**CKB – Creatine kinase B-type in Gallus gallus [P05122]**

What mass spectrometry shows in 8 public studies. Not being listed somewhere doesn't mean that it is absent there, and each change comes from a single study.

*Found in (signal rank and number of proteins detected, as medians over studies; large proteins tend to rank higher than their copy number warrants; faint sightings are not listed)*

- midbrain	no. 120 of 5800 (1 study)
- bursa of Fabricius (Gallus gallus with Reticuloendotheliosis virus)	no. 400 of 5600 (1 study)
- blood plasma	no. 240 of 660 (1 study)
- embryonic fibroblasts	no. 510 of 2300 (1 study)
- skeletal muscle	no. 350 of 1000 (1 study)
- breast muscle	no. 830 of 1300 (1 study)
- liver	no. 1800 of 5300 (1 study)

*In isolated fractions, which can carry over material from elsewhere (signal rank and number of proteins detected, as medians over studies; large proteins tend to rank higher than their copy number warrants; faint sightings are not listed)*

- pectoralis major muscle, sarcoplasmic reticulum	no. 470 of 1700 (1 study)